# At4g34290 (thale cress) hypothetical protein in Arabidopsis thaliana

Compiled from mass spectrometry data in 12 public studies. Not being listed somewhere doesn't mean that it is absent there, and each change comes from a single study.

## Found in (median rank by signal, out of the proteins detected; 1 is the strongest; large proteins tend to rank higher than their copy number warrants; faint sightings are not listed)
• seedling | rank 1900 of 5400 (7 studies, 1500 to 3900)
• leaf | rank 1700 of 2800 (1 study)
• shoot | rank 2200 of 4500 (2 studies, 1600 to 2700)
• whole plant | rank 3500 of 8400 (2 studies, 2700 to 4400)

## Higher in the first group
• clpc1 mutant vs wild type, in seedlings of Arabidopsis thaliana Col-0: 2.8-fold (n=3)
• gun1-101 clpc1 double mutant (20 days) vs wild type (11 days), in seedlings of Arabidopsis thaliana Col-0: 2.7-fold (n=3)
• 48 h phosphate resupply vs continued phosphate starvation, in shoots of Arabidopsis thaliana seedlings: 8-fold (n=4)

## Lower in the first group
• 150 mM NaCl for 2 days vs untreated, in Col-0, in seedlings of Arabidopsis thaliana Col-0: 2-fold (n=3)
• nitrogen starvation vs control with nitrogen, in atg5 knockout, in Arabidopsis thaliana plants: quantified only in atg5 control (n=4)
• nitrogen starvation vs control with nitrogen, in atg7 knockout, in Arabidopsis thaliana plants: quantified only in atg7 control (n=4)
• nitrogen starvation vs control with nitrogen, in atg8 nine-gene mutant, in Arabidopsis thaliana plants: quantified only in atg8 control (n=4)